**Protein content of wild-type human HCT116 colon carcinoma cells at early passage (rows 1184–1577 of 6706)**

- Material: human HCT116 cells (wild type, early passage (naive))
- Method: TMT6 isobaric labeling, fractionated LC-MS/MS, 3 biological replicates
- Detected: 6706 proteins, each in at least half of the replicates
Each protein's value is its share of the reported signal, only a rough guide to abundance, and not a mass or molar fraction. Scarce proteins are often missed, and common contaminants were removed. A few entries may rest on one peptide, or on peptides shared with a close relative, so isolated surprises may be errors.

- CPD [O75976]  0.024%
- POLRMT [O00411]  0.024%
- PFKL [P17858]  0.024%
- NAA16 [Q6N069]  0.024%
- SRP14 [P37108]  0.024%
- GRPEL1 [Q9HAV7]  0.024%
- DHX16 [O60231]  0.024%
- FUS [P35637]  0.024%
- SMARCE1 [Q969G3]  0.024%
- PDPR [Q8NCN5]  0.023%
- SFXN1 [Q9H9B4]  0.023%
- ZW10 [O43264]  0.023%
- JMJD6 [B2WTI3]  0.023%
- NXF1 [Q9UBU9]  0.023%
- HEXB [P07686]  0.023%
- SMARCC2 [Q8TAQ2]  0.023%
- CLPTM1 [O96005]  0.023%
- PDAP1 [Q13442]  0.023%
- NMD3 [C9JA08]  0.023%
- DOCK5 [Q9H7D0]  0.023%
- RUFY1 [Q96T51]  0.023%
- SLC12A2 [P55011]  0.023%
- NCBP1 [Q09161]  0.023%
- PHLDB2 [E9PGF6]  0.023%
- SPEN [Q96T58]  0.023%
- RPS25 [P62851]  0.023%
- PTPN6 [P29350]  0.023%
- ETF1 [P62495]  0.023%
- CARM1 [Q86X55]  0.023%
- SRSF9 [Q13242]  0.023%
- NDUFA10 [A0A087WXC5]  0.023%
- PYCR1 [P32322]  0.023%
- GDI1 [P31150]  0.023%
- CRK [P46108]  0.023%
- CLPX [O76031]  0.023%
- PMPCA [Q10713]  0.023%
- GEMIN4 [I3L2C7]  0.023%
- ISYNA1 [Q9NPH2]  0.023%
- RBMX [P38159]  0.023%
- KIF2C [Q99661]  0.023%
- SACM1L [Q9NTJ5]  0.023%
- ALDH1B1 [P30837]  0.023%
- TYMS [P04818]  0.023%
- ATP5PO [P48047]  0.023%
- BYSL [Q13895]  0.023%
- MLLT4 [A8MQ02]  0.023%
- HMOX2 [A0A087WT44]  0.023%
- PSMB2 [P49721]  0.023%
- LSG1 [Q9H089]  0.023%
- DNAJB11 [Q9UBS4]  0.023%
- TPX2 [Q9ULW0]  0.023%
- RPL32 [D3YTB1]  0.023%
- GLRX3 [O76003]  0.023%
- CORO1B [Q9BR76]  0.023%
- PHIP [Q8WWQ0]  0.023%
- RAB14 [P61106]  0.023%
- STOML2 [Q9UJZ1]  0.023%
- RPL36 [Q9Y3U8]  0.023%
- RPL11 [P62913]  0.023%
- PKP2 [Q99959]  0.023%
- ATP5PB [P24539]  0.023%
- PRKCD [Q05655]  0.023%
- AFG2A [Q8NB90]  0.023%
- TAGLN2 [P37802]  0.023%
- CTR9 [Q6PD62]  0.023%
- DDX10 [Q13206]  0.023%
- DPM1 [H0Y368]  0.023%
- SDHB [P21912]  0.023%
- TRIP11 [Q15643]  0.023%
- S100A10 [P60903]  0.023%
- KLC2 [Q9H0B6]  0.022%
- KRI1 [Q8N9T8]  0.022%
- SRSF3 [P84103]  0.022%
- POGZ [Q7Z3K3]  0.022%
- SRPRB [Q9Y5M8]  0.022%
- VCPIP1 [Q96JH7]  0.022%
- SCP2 [P22307]  0.022%
- PLPBP [O94903]  0.022%
- ACOT9 [Q9Y305]  0.022%
- RBM22 [Q9NW64]  0.022%
- SEC22B [O75396]  0.022%
- NOSIP [Q9Y314]  0.022%
- LASP1 [Q14847]  0.022%
- RAB10 [P61026]  0.022%
- NDUFS3 [O75489]  0.022%
- PIP4K2C [Q8TBX8]  0.022%
- UHRF1 [Q96T88]  0.022%
- SMC5 [Q8IY18]  0.022%
- PSMD7 [P51665]  0.022%
- SCAF11 [F8VXG7]  0.022%
- NQO1 [P15559]  0.022%
- LARS2 [E9PHM2]  0.022%
- SMARCA1 [B7ZLQ5]  0.022%
- PUS7 [Q96PZ0]  0.022%
- MOB1B [Q7L9L4]  0.022%
- TXNL1 [O43396]  0.022%
- TXLNG [Q9NUQ3]  0.022%
- MMUT [P22033]  0.022%
- GATAD2A [Q86YP4]  0.022%
- WRNIP1 [Q96S55]  0.022%
- CHAF1A [Q13111]  0.022%
- NAE1 [Q13564]  0.022%
- VPS26A [O75436]  0.022%
- ALDH3A2 [P51648]  0.022%
- PLAA [Q9Y263]  0.022%
- SCYL1 [E9PK59]  0.022%
- LUC7L3 [J3KPP4]  0.022%
- RAB1B [Q9H0U4]  0.022%
- MYO5A [A0A087WY00]  0.022%
- H2AZ1 [P0C0S5]  0.022%
- CYRIB [Q9NUQ9]  0.022%
- GNL2 [Q13823]  0.022%
- SF3B6 [Q9Y3B4]  0.022%
- MAT2B [Q9NZL9]  0.022%
- MAPK1 [P28482]  0.022%
- PTBP1 [P26599]  0.022%
- EPHX1 [P07099]  0.022%
- DEK [P35659]  0.022%
- NMT1 [P30419]  0.022%
- ACOX1 [Q15067]  0.022%
- SDF4 [Q9BRK5]  0.022%
- LARP7 [Q4G0J3]  0.021%
- ZC3H11A [O75152]  0.021%
- ARID1A [O14497]  0.021%
- TNKS1BP1 [Q9C0C2]  0.021%
- SLC25A24 [Q6NUK1]  0.021%
- HNRNPL [P14866]  0.021%
- DPP9 [Q86TI2]  0.021%
- TOR1AIP1 [Q5JTV8]  0.021%
- HDAC1 [Q13547]  0.021%
- NDUFA8 [P51970]  0.021%
- PSMA2 [A0A024RA52]  0.021%
- PGM3 [O95394]  0.021%
- ESD [P10768]  0.021%
- GTF3C4 [Q9UKN8]  0.021%
- INPP5F [Q9Y2H2]  0.021%
- DLST [P36957]  0.021%
- SERPINB9 [P50453]  0.021%
- IKBIP [Q70UQ0]  0.021%
- WBP11 [Q9Y2W2]  0.021%
- TOMM40 [O96008]  0.021%
- METAP1 [P53582]  0.021%
- TBCE [Q15813]  0.021%
- RPL37A [P61513]  0.021%
- RPL37 [P61927]  0.021%
- S100A13 [Q99584]  0.021%
- DNAAF5 [Q86Y56]  0.021%
- EPS8L2 [Q9H6S3]  0.021%
- PLCG1 [P19174]  0.021%
- CHAMP1 [Q96JM3]  0.021%
- DOCK1 [A0A096LNH6]  0.021%
- DIP2B [Q9P265]  0.021%
- PNPLA6 [Q8IY17]  0.021%
- HEXIM1 [O94992]  0.021%
- H2BC5 [P58876]  0.021%
- ARPC4 [P59998]  0.021%
- DDX52 [Q9Y2R4]  0.021%
- RBM27 [Q9P2N5]  0.021%
- YTHDC1 [J3QR07]  0.021%
- CDCP1 [Q9H5V8]  0.021%
- AP1G1 [O43747]  0.021%
- PARD3 [Q8TEW0]  0.021%
- CMPK1 [P30085]  0.021%
- ISOC1 [Q96CN7]  0.021%
- HMBS [P08397]  0.021%
- NDUFS2 [O75306]  0.021%
- SNX9 [A0A087WYU1]  0.021%
- ERLIN1 [B0QZ43]  0.021%
- UTP11 [Q9Y3A2]  0.021%
- CDC123 [O75794]  0.021%
- TRNT1 [Q96Q11]  0.021%
- IMPA1 [P29218]  0.021%
- RPL38 [P63173]  0.021%
- PSMD5 [Q16401]  0.021%
- DPYSL2 [Q16555]  0.021%
- USP11 [G5E9A6]  0.021%
- EIF3J [O75822]  0.021%
- AHNAK2 [Q8IVF2]  0.021%
- MRPL1 [Q9BYD6]  0.021%
- SRSF11 [Q05519]  0.021%
- CNN2 [B4DDF4]  0.021%
- NFKB1 [P19838]  0.021%
- MTA1 [Q13330]  0.02%
- TCF25 [Q9BQ70]  0.02%
- NIFK [Q9BYG3]  0.02%
- SAMM50 [Q9Y512]  0.02%
- PPP1R13L [Q8WUF5]  0.02%
- VTA1 [A0A087WY55]  0.02%
- ABCC1 [P33527]  0.02%
- CSNK2A2 [P19784]  0.02%
- HNRNPH2 [P55795]  0.02%
- PPP1R10 [Q96QC0]  0.02%
- USP8 [P40818]  0.02%
- BICD2 [Q8TD16]  0.02%
- PUM1 [Q14671]  0.02%
- RBM6 [P78332]  0.02%
- SORD [Q00796]  0.02%
- PRKAR1A [P10644]  0.02%
- CHAF1B [Q13112]  0.02%
- PPFIA1 [Q13136]  0.02%
- ACSL4 [O60488]  0.02%
- GNPDA1 [P46926]  0.02%
- TMX1 [Q9H3N1]  0.02%
- SRSF7 [C9JAB2]  0.02%
- SPATS2 [Q86XZ4]  0.02%
- ARHGAP1 [Q07960]  0.02%
- BTF3 [P20290]  0.02%
- ADD1 [P35611]  0.02%
- UQCRC1 [P31930]  0.02%
- MRPS26 [Q9BYN8]  0.02%
- ATL3 [Q6DD88]  0.02%
- UBE4B [O95155]  0.02%
- LLGL2 [Q6P1M3]  0.02%
- CNOT3 [O75175]  0.02%
- COPS2 [P61201]  0.02%
- SETD3 [Q86TU7]  0.02%
- HM13 [Q8TCT9]  0.02%
- CPT2 [P23786]  0.02%
- GOLM1 [Q8NBJ4]  0.02%
- DECR1 [Q16698]  0.02%
- EIF5A [I3L397]  0.02%
- OCIAD1 [Q9NX40]  0.02%
- ECHDC1 [Q9NTX5]  0.02%
- ANXA7 [P20073]  0.02%
- MMS19 [Q96T76]  0.02%
- GAK [O14976]  0.02%
- ARGLU1 [Q9NWB6]  0.02%
- SMARCAD1 [Q9H4L7]  0.02%
- RETSAT [Q6NUM9]  0.02%
- CCDC124 [Q96CT7]  0.02%
- GYS1 [P13807]  0.02%
- SEH1L [Q96EE3]  0.02%
- MRPL3 [E7ETU7]  0.02%
- CPT1A [P50416]  0.02%
- MACROH2A1 [O75367]  0.02%
- SUGP2 [M0R2Z9]  0.02%
- RACGAP1 [Q9H0H5]  0.02%
- MAD1L1 [Q9Y6D9]  0.02%
- BAG2 [O95816]  0.02%
- BRD2 [A0A0G2JK44]  0.02%
- SPECC1L [Q69YQ0]  0.02%
- ANKMY2 [Q8IV38]  0.02%
- PTGR1 [Q14914]  0.02%
- TTC4 [O95801]  0.02%
- SCARB1 [B7ZKQ9]  0.02%
- RTRAF [Q9Y224]  0.02%
- TUBGCP2 [Q9BSJ2]  0.02%
- TERF2 [Q15554]  0.02%
- CARMIL1 [Q5VZK9]  0.02%
- EIF1AX [P47813]  0.02%
- SORL1 [Q92673]  0.02%
- NOL7 [Q9UMY1]  0.02%
- PRC1 [O43663]  0.02%
- CELF1 [G5EA30]  0.02%
- PPP2R2A [P63151]  0.02%
- MRPS2 [Q9Y399]  0.02%
- CWC22 [Q9HCG8]  0.019%
- KIAA1671 [Q9BY89]  0.019%
- LGALS3BP [Q08380]  0.019%
- HSDL2 [Q6YN16]  0.019%
- CEP131 [Q9UPN4]  0.019%
- UTP4 [Q969X6]  0.019%
- TMED9 [Q9BVK6]  0.019%
- CAMK2D [D6R938]  0.019%
- A8MT02, Small nuclear ribonucleoprotein-associated proteins B and B'  0.019%
- CRABP2 [P29373]  0.019%
- CSK [P41240]  0.019%
- DUT [P33316]  0.019%
- STRN3 [H0YJT2]  0.019%
- TIMELESS [Q9UNS1]  0.019%
- SPTLC2 [O15270]  0.019%
- UBE3C [Q15386]  0.019%
- KIAA1524 [A0A087X211]  0.019%
- PKN1 [Q16512]  0.019%
- UBLCP1 [Q8WVY7]  0.019%
- PCBP2 [F8VZX2]  0.019%
- GRHPR [Q9UBQ7]  0.019%
- RPL7L1 [Q6DKI1]  0.019%
- CIT [O14578]  0.019%
- PRDX3 [P30048]  0.019%
- APRT [P07741]  0.019%
- BLVRA [P53004]  0.019%
- ASH2L [F5H8F7]  0.019%
- WDR12 [Q9GZL7]  0.019%
- IWS1 [Q96ST2]  0.019%
- FHOD1 [Q9Y613]  0.019%
- UBE2M [P61081]  0.019%
- NUP85 [Q9BW27]  0.019%
- KIF21A [Q7Z4S6]  0.019%
- DARS2 [Q6PI48]  0.019%
- NHERF1 [O14745]  0.019%
- KIFBP [Q96EK5]  0.019%
- GRB2 [P62993]  0.019%
- LSM14A [Q8ND56]  0.019%
- GTF2B [Q00403]  0.019%
- H2AX [P16104]  0.019%
- GRSF1 [F5H5I6]  0.019%
- SPCS2 [A0A087WUC6]  0.019%
- NOL10 [Q9BSC4]  0.019%
- CSTF1 [Q05048]  0.019%
- GNL1 [P36915]  0.019%
- TBC1D15 [Q8TC07]  0.019%
- CA2 [P00918]  0.019%
- ATAD3A [Q9NVI7]  0.019%
- HMGB3 [E7EQU1]  0.019%
- SAP18 [O00422]  0.019%
- WASF2 [Q9Y6W5]  0.019%
- RMDN1 [Q96DB5]  0.019%
- SMS [P52788]  0.019%
- VPS13C [Q709C8]  0.019%
- PMPCB [O75439]  0.019%
- STRBP [Q96SI9]  0.019%
- GOLGA2 [Q08379]  0.019%
- RAB3GAP1 [Q15042]  0.019%
- USP48 [Q86UV5]  0.019%
- SMNDC1 [O75940]  0.019%
- NHLRC2 [Q8NBF2]  0.019%
- SMARCB1 [Q12824]  0.019%
- CC2D1A [Q6P1N0]  0.019%
- PLOD3 [O60568]  0.019%
- ZNF622 [Q969S3]  0.019%
- PARN [O95453]  0.019%
- MYO5C [Q9NQX4]  0.019%
- PCNP [Q8WW12]  0.019%
- POLR2E [P19388]  0.019%
- MRPL19 [P49406]  0.019%
- TMEM214 [Q6NUQ4]  0.019%
- PDCD10 [C9J5C3]  0.019%
- C11orf98 [E9PRG8]  0.019%
- XAB2 [Q9HCS7]  0.019%
- EXOC5 [O00471]  0.019%
- POP1 [Q99575]  0.019%
- ARHGEF16 [Q5VV41]  0.019%
- ANKFY1 [Q9P2R3]  0.019%
- CTSD [P07339]  0.019%
- MRPS31 [Q92665]  0.018%
- CLASP2 [E3W994]  0.018%
- UQCRB [P14927]  0.018%
- LSM4 [Q9Y4Z0]  0.018%
- CTPS1 [P17812]  0.018%
- EXOC7 [A0A0A0MSB8]  0.018%
- FAF1 [Q9UNN5]  0.018%
- URB1 [O60287]  0.018%
- USP19 [O94966]  0.018%
- PDXDC1 [Q6P996]  0.018%
- FASTKD2 [Q9NYY8]  0.018%
- SFSWAP [Q12872]  0.018%
- TRIOBP [Q9H2D6]  0.018%
- PALS2 [Q9NZW5]  0.018%
- H1-4 [P10412]  0.018%
- SERPINB5 [P36952]  0.018%
- PRPF4 [O43172]  0.018%
- TBC1D5 [Q92609]  0.018%
- STAG2 [Q8N3U4]  0.018%
- KIN [O60870]  0.018%
- CUX1 [P39880]  0.018%
- VPS52 [Q8N1B4]  0.018%
- GNPAT [O15228]  0.018%
- IMPDH1 [P20839]  0.018%
- RPL27A [P46776]  0.018%
- RBBP5 [Q15291]  0.018%
- EEF1E1 [O43324]  0.018%
- CDC23 [Q9UJX2]  0.018%
- MRPL37 [Q9BZE1]  0.018%
- NUDCD1 [Q96RS6]  0.018%
- PPIL1 [Q9Y3C6]  0.018%
- IPO8 [O15397]  0.018%
- PRIM1 [P49642]  0.018%
- NFS1 [Q9Y697]  0.018%
- STX12 [Q86Y82]  0.018%
- RNMT [O43148]  0.018%
- FERMT2 [Q96AC1]  0.018%
- DDX41 [J3KNN5]  0.018%
- MTA2 [O94776]  0.018%
- OGT [O15294]  0.018%
- RAD23B [P54727]  0.018%
- COX6C [P09669]  0.018%
- TMA16 [H0Y9X1]  0.018%
- MESD [Q14696]  0.018%
- CD44 [P16070]  0.018%
- FER [P16591]  0.018%
- MTPAP [Q9NVV4]  0.018%
- RAB6A [P20340]  0.018%
- OSBPL3 [Q9H4L5]  0.018%
- RPS6KA3 [P51812]  0.018%
- ATP1B1 [P05026]  0.018%
- PRPSAP2 [O60256]  0.018%
- SLC25A13 [Q9UJS0]  0.018%
- UBE2L3 [P68036]  0.018%
- TNPO3 [Q9Y5L0]  0.018%
- MPP7 [Q5T2T1]  0.018%
- RPA2 [P15927]  0.018%
- EXOC8 [Q8IYI6]  0.018%
- AKAP8L [Q9ULX6]  0.018%